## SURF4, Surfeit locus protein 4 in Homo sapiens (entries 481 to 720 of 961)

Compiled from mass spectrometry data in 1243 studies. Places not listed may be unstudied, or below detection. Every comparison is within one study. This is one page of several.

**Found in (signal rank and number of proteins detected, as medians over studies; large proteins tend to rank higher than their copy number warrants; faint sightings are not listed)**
Hs68 cells — rank 790 of 1200 (1 study)
entorhinal cortex — rank 1600 of 4800 (1 study)
substantia nigra — rank 1700 of 5200 (1 study)
gastric tumor tissue immune cells — rank 950 of 1600 (1 study)
pelvis bone marrow — rank 1800 of 5500 (1 study)
skeletal muscle — rank 1300 of 3000 (7 studies, 1100 to 2800)
Huh7 cells (Homo sapiens with MERS coronavirus) — rank 2000 of 6900 (1 study)
B-ALL cells — rank 1000 of 1800 (1 study)
C-28/I2 cells — rank 1500 of 3800 (1 study)
internal thoracic artery endothelial cells — rank 1300 of 3000 (1 study)
UM-UC-3 cells — rank 1500 of 4100 (2 studies, 980 to 2100)
bronchial epithelial cells (Homo sapiens with Severe acute respiratory syndrome-related coronavirus) — rank 1800 of 5400 (1 study)
pancreatic tumor — rank 1700 of 5100 (4 studies, 1500 to 3600)
SU.86.86 cells — rank 2100 of 7900 (1 study)
blastocyst — rank 1800 of 5800 (1 study)
monocyte-derived mature dendritic cells (Homo sapiens with Human alphaherpesvirus 1) — rank 1500 of 3900 (1 study)
urothelial tumoroids — rank 1500 of 3800 (1 study)
pancreatic neuroendocrine neoplasm — rank 2000 of 7000 (1 study)
UPMM3 cells — rank 1400 of 3200 (1 study)
SET-2 cells — rank 1900 of 5900 (1 study)
brain — rank 1700 of 4900 (4 studies, 780 to 2500)
KM12 cells — rank 2000 of 6700 (1 study)
perirhinal cortex — rank 1700 of 4900 (1 study)
CD3+ T cells — rank 1400 of 3100 (1 study)
soleus muscle — rank 1700 of 4700 (2 studies, 1600 to 1800)
vertebra bone marrow — rank 1800 of 5400 (1 study)
Capan-2 cells — rank 1500 of 3600 (2 studies, 1400 to 1500)
A1847 cells — rank 1600 of 4400 (1 study)
skull bone marrow — rank 1600 of 4300 (1 study)
PL-21 cells — rank 1900 of 5700 (1 study)
SGBS preadipocytes — rank 1300 of 2600 (1 study)
medulla oblongata — rank 1300 of 2900 (1 study)
kidney organoids — rank 1500 of 3800 (2 studies, 870 to 2200)
infected red blood cells (Plasmodium falciparum with Homo sapiens) — rank 1100 of 1900 (1 study)
Ramos cells — rank 1700 of 4500 (5 studies, 1100 to 2500)
RCC4 cells — rank 2000 of 6300 (1 study)
bronchial epithelial cells (Homo sapiens with Severe acute respiratory syndrome coronavirus 2) — rank 1800 of 5400 (1 study)
JJN-3 cells — rank 2300 of 8400 (1 study)
lymph node — rank 1100 of 2000 (1 study)
SiHa cells (Homo sapiens with Human papillomavirus type 16) — rank 1600 of 3900 (1 study)
CaOV3 cells — rank 1800 of 5000 (1 study)
1BR3-hTERT cells — rank 2200 of 7400 (1 study)
Patu-T cells — rank 1300 of 2800 (1 study)
memory T cells — rank 1900 of 5500 (1 study)
choroid plexus organoids — rank 2000 of 6300 (1 study)
Ewing sarcoma cells — rank 2200 of 7300 (1 study)
H1944 cells — rank 1300 of 2700 (1 study)
pancreatic stroma — rank 1900 of 5300 (1 study)
Calu-3 cells — rank 2200 of 7400 (2 studies, 550 to 3900)
colon mucosa — rank 1600 of 3700 (4 studies, 1200 to 1700)
circulating osteoprogenitor cells — rank 1400 of 2900 (1 study)
KG-1a cells — rank 2000 of 6000 (1 study)
DKFZ-BT40 cells — rank 2000 of 5600 (1 study)
iPSC-derived cortical neurons — rank 1900 of 5500 (2 studies, 1700 to 2100)
midbrain organoids — rank 2100 of 6300 (1 study)
thyroid — rank 1100 of 1900 (1 study)
SW480 and SW620 cells — rank 1600 of 3700 (1 study)
monocyte-derived mature dendritic cells (Homo sapiens with Human alphaherpesvirus 2) — rank 1600 of 3900 (1 study)
iPSC-derived neural stem cells (Homo sapiens with Zika virus) — rank 1000 of 1500 (1 study)
conventional CD4+ T cells — rank 1400 of 3000 (1 study)
SF188 cells — rank 1400 of 2800 (1 study)
OKF6/TERT1 cells — rank 1700 of 4100 (1 study)
left ventricle — rank 1900 of 5300 (4 studies, 1200 to 2700)
Hs 766T cells — rank 1300 of 2400 (2 studies)
left ventricle myocardium — rank 1400 of 2700 (2 studies, 1200 to 1600)
iPSC-derived neural stem cells (Homo sapiens with Dengue virus) — rank 1000 of 1500 (1 study)
ARPE-19 cells — rank 2200 of 6600 (2 studies, 380 to 4000)
HUVEC-CS cells — rank 2100 of 5900 (1 study)
high-grade glioma — rank 1800 of 4600 (1 study)
HFFF-TERT fibroblasts (Homo sapiens with Human betaherpesvirus 5) — rank 2100 of 6200 (1 study)
proximal tubular epithelial cells — rank 2200 of 6400 (1 study)
BPH1 cells — rank 1100 of 1600 (1 study)
monocyte-derived mature dendritic cells — rank 1700 of 3900 (1 study)
urothelial tumor cells — rank 1700 of 3700 (1 study)
placenta — rank 1100 of 1600 (3 studies, 470 to 1600)
SUIT-2 cells — rank 1200 of 2100 (1 study)
melanoma — rank 2300 of 7300 (3 studies, 2000 to 2700)
BeWo b30 cells — rank 1700 of 4000 (1 study)
dentate gyrus — rank 1900 of 4900 (1 study)
thymus — rank 1500 of 3100 (1 study)
HEL92.1.7 cells — rank 2100 of 5800 (1 study)
GP2d cells — rank 2200 of 6200 (1 study)
muscle-tendon tissue — rank 1500 of 3000 (1 study)
PeTa cells — rank 1700 of 3700 (1 study)
acute myeloid leukemia cells — rank 1800 of 4300 (1 study)
786-O cells — rank 1300 of 2200 (1 study)
T24 cells — rank 2500 of 7700 (2 studies, 1500 to 3400)
U251 cells — rank 2100 of 5400 (3 studies, 1100 to 2600)
MOLT-16 cells — rank 1600 of 3400 (1 study)
KG-1 cells — rank 2200 of 6000 (1 study)
blood platelets — rank 1600 of 3200 (3 studies, 930 to 2500)
LS1034 cells — rank 2500 of 7900 (1 study)
exocrine pancreas parenchyma — rank 1400 of 2500 (1 study)
meninges — rank 1500 of 2800 (2 studies, 1200 to 1800)
bone marrow — rank 1800 of 3800 (2 studies, 880 to 2700)
MDA-MB-468 cells — rank 2300 of 6200 (4 studies, 940 to 3100)
pluripotent stem cell-derived neurons — rank 1800 of 4100 (1 study)
myoblasts — rank 1500 of 2700 (2 studies, 1300 to 1700)
oocytes — rank 1300 of 1900 (1 study)
OMM2.3 cells — rank 1700 of 3300 (1 study)
endothelial cells — rank 1900 of 4300 (1 study)
naive T cells — rank 2200 of 5400 (1 study)
A549-ACE2 cells (Homo sapiens with Severe acute respiratory syndrome coronavirus 2) — rank 2200 of 5700 (3 studies, 1100 to 2400)
brain microvascular endothelial cells — rank 2000 of 4900 (5 studies, 1000 to 2400)
AsPC-1 cells — rank 2100 of 5300 (2 studies, 1500 to 2800)
iris — rank 1500 of 2800 (1 study)
CFPAC-1 cells — rank 1300 of 2100 (1 study)
QH cells — rank 1800 of 3500 (1 study)
intrahepatic cholangiocarcinoma cell lines — rank 1500 of 2700 (1 study)
OCI-AML5 cells — rank 2300 of 5900 (1 study)
neural stem cell spheroids — rank 1500 of 2600 (1 study)
mitral valve — rank 1600 of 3000 (1 study)
PL45 cells — rank 1500 of 2500 (1 study)
ovarian carcinoma — rank 2000 of 4400 (1 study)
mature monocyte-derived dendritic cells — rank 1900 of 3800 (1 study)
skin-derived mast cells — rank 1900 of 4100 (1 study)
parietal cortex — rank 1900 of 3700 (1 study)
air-liquid interface bronchial epithelial cultures (Homo sapiens with Rhinovirus C) — rank 1300 of 1900 (1 study)
epidermis of skin equivalent — rank 1800 of 3700 (1 study)
KM12L4a cells — rank 2300 of 5600 (1 study)
cervical squamous cell carcinoma cells — rank 2400 of 6300 (1 study)
RD cells (Homo sapiens with Enterovirus A71) — rank 1600 of 2600 (1 study)
NB1 cells — rank 2800 of 8300 (2 studies, 1000 to 4600)
naive pluripotent stem cells — rank 2000 of 4300 (1 study)
NALM-6 cells — rank 2800 of 8100 (1 study)
A431/CCKBR cells — rank 1800 of 3500 (1 study)
dental pulp stem cells — rank 2000 of 4400 (1 study)
A549-ACE2 cells — rank 2300 of 5700 (3 studies, 1100 to 2400)
SeAx cells — rank 1800 of 3500 (1 study)
retinal pigment epithelium — rank 2600 of 7100 (1 study)
pancreatic tumor epithelium — rank 1800 of 3200 (1 study)
mature monocyte-derived dendritic cells (Homo sapiens with human herpesvirus 2) — rank 1900 of 3800 (1 study)
fibroblasts (Homo sapiens with Murine respirovirus) — rank 2700 of 7300 (1 study)
skin mast cells — rank 1700 of 2900 (1 study)
frontal cortex — rank 2000 of 3900 (4 studies, 1500 to 4100)
glomerulus — rank 1700 of 2900 (2 studies, 1200 to 2200)
hippocampus — rank 2300 of 5300 (1 study)
MCF7 and T47D cells — rank 2700 of 7400 (1 study)
nasal mucosa — rank 2000 of 4000 (1 study)
SCaBER cells — rank 2400 of 5400 (1 study)
neurons — rank 2400 of 5800 (1 study)
ChiPS4 cells — rank 2000 of 3900 (1 study)
EBC-1 cells — rank 2300 of 5000 (2 studies, 1800 to 2700)
glomeruli — rank 2000 of 4000 (2 studies, 1300 to 2800)
OECM-1 cells — rank 2700 of 6700 (1 study)
hematopoietic stem cells — rank 1900 of 3500 (1 study)
double-positive cells — rank 2500 of 5800 (1 study)
hippocampal graft (Homo sapiens with Mus musculus) — rank 2900 of 7600 (1 study)
A549-hACE2 cells — rank 2700 of 6700 (1 study)
dermal microvascular endothelial cells — rank 2700 of 6700 (2 studies, 1600 to 3900)
TIG-3 cells — rank 2700 of 6700 (1 study)
CHLA-266 cells — rank 1800 of 2700 (1 study)
Huh7 cells (Homo sapiens with Severe acute respiratory syndrome coronavirus 2) — rank 2900 of 7600 (1 study)
carotid atherosclerotic plaque — rank 2200 of 4400 (1 study)
1321N1 cells — rank 3500 of 11000 (1 study)
A549-hACE2 cells (Homo sapiens with Severe acute respiratory syndrome coronavirus 2) — rank 2800 of 6700 (1 study)
SD-1 cells — rank 2600 of 5700 (1 study)
Burkitt lymphoma tumor — rank 2400 of 4900 (1 study)
Expi293F cells — rank 2000 of 3400 (1 study)
right ventricle myocardium — rank 1800 of 2600 (1 study)
SQ20B cells — rank 2000 of 3200 (1 study)
nasal epithelium ALI culture (Homo sapiens with Severe acute respiratory syndrome coronavirus 2) — rank 2300 of 4300 (1 study)
skull — rank 2300 of 4200 (2 studies, 1800 to 2700)
nasal epithelium ALI culture — rank 2300 of 4300 (1 study)
CA1 region of hippocampus — rank 2500 of 5300 (1 study)
meibomian gland carcinoma cells — rank 2200 of 3800 (1 study)
HBEC3-KT cells — rank 2400 of 4600 (1 study)
bone marrow plasma cells — rank 2200 of 3900 (1 study)
CD4+CCR6+ T cells — rank 2500 of 5000 (1 study)
Purkinje cells — rank 2100 of 3400 (1 study)
BT-549 cells — rank 2700 of 5900 (4 studies, 420 to 4700)
mesenchymal stem cells — rank 2500 of 4800 (4 studies, 110 to 5100)
ME-1 cells — rank 2700 of 5800 (1 study)
JeKo-1 cells — rank 2700 of 5500 (1 study)
colon submucosa/wall — rank 2000 of 3000 (1 study)
A549 cells (Homo sapiens with Simian adenovirus Y25 with Severe acute respiratory syndrome coronavirus 2) — rank 2900 of 6400 (1 study)
U937 cells — rank 2700 of 5400 (6 studies, 2100 to 4200)
lymphoblastoid cells — rank 2200 of 3600 (2 studies, 1400 to 3000)
vertebra — rank 2800 of 5700 (1 study)
imBMEP-A cells — rank 2200 of 3500 (1 study)
H1792 cells — rank 2000 of 2900 (1 study)
mesangial cells — rank 3100 of 6800 (1 study)
SCC13 cells — rank 2500 of 4400 (1 study)
COR-L24 cells — rank 3500 of 8500 (1 study)
neuroblastoma cells — rank 2400 of 3800 (1 study)
A-498 cells — rank 3300 of 7400 (1 study)
peripheral blood mononuclear cells — rank 3000 of 6300 (3 studies, 1700 to 4200)
HMC3 cells — rank 3500 of 8100 (2 studies, 2100 to 4900)
neural progenitor cells — rank 3300 of 7300 (3 studies, 1800 to 3400)
BT40 cells — rank 2700 of 4600 (1 study)
MUTZ-3 cells — rank 2600 of 4200 (1 study)
KYSE-270 cells — rank 3600 of 8300 (1 study)
colon cancer cells — rank 3100 of 6100 (1 study)
SW48 cells — rank 2300 of 3400 (1 study)
SK-N-SH cells — rank 2300 of 3300 (1 study)
tonsil — rank 2400 of 3600 (2 studies, 1400 to 3400)
293T cells — rank 3000 of 5400 (2 studies, 1900 to 4100)
K029A cells — rank 3300 of 6600 (1 study)
Hs 578T cells — rank 3100 of 5600 (2 studies, 2800 to 3400)
T2 cells — rank 2800 of 4700 (1 study)
Hep3B2.1-7 cells — rank 3300 of 6600 (1 study)
HFFF2 cells (Homo sapiens with Human betaherpesvirus 5) — rank 3400 of 6800 (1 study)
pericytes — rank 3300 of 6500 (1 study)
HPAC cells — rank 2600 of 4100 (2 studies, 1300 to 4000)
TT cells — rank 3800 of 8100 (1 study)
endometrium — rank 2600 of 4000 (1 study)
SNU-423 cells — rank 3400 of 6600 (1 study)
embryoid bodies — rank 2900 of 4700 (1 study)
Panc 10.05 cells — rank 3200 of 5500 (1 study)
RS4;11 cells — rank 3300 of 5800 (1 study)
THP-1 cells (Homo sapiens with Semliki Forest virus) — rank 3100 of 4900 (1 study)
cerebral cortex — rank 3200 of 5500 (2 studies, 2600 to 3900)
U1 cells (Homo sapiens with Human immunodeficiency virus 1) — rank 3500 of 6400 (1 study)
MOLT-4 cells — rank 3300 of 5600 (2 studies, 2900 to 3800)
HFFF2 cells — rank 3700 of 6700 (1 study)
iPSC-derived neural cells — rank 4100 of 8300 (1 study)
AC16 cells (Homo sapiens with Severe acute respiratory syndrome coronavirus 2) — rank 3000 of 4400 (1 study)
Mast97 cells — rank 4300 of 8700 (1 study)
GSC456 glioblastoma stem cells — rank 3800 of 7000 (1 study)
synovial membrane — rank 3900 of 7000 (1 study)
293T cells (Homo sapiens with Severe acute respiratory syndrome coronavirus 2) — rank 4000 of 7600 (1 study)
SNU-C5 cells (Homo sapiens with Escherichia coli) — rank 4500 of 9100 (1 study)
KMS-34 cells — rank 3200 of 4700 (1 study)
pericytes (Homo sapiens with Human immunodeficiency virus 1 with Severe acute respiratory syndrome coronavirus 2) — rank 3800 of 6500 (1 study)
cancer cell lines — rank 4000 of 6900 (2 studies, 3500 to 4400)
SNU-C5 cells — rank 4300 of 8000 (1 study)
SW1990 cells — rank 4000 of 7000 (1 study)
iPSC-derived retinal pigment epithelium — rank 4200 of 7600 (1 study)
pericytes (Homo sapiens with Severe acute respiratory syndrome coronavirus 2) — rank 4000 of 6500 (1 study)
SEM cells — rank 4500 of 8100 (1 study)
iPSC-derived neuronal cells — rank 4400 of 7600 (1 study)
MAST109 cells — rank 4800 of 8700 (1 study)
ovarian clear cell carcinoma cells — rank 4000 of 6100 (1 study)
iPSC-derived astrocytes (Homo sapiens with JC polyomavirus) — rank 4600 of 7600 (1 study)
KCNR cells — rank 4900 of 8700 (1 study)
TEX cells — rank 4400 of 6800 (1 study)
LM2 cells — rank 4800 of 7400 (1 study)
prefrontal cortex — rank 5500 of 8500 (1 study)
THP-1 macrophages (Homo sapiens with Vaccinia virus) — rank 5000 of 7200 (1 study)
OCI-Ly1 cells — rank 5400 of 7900 (1 study)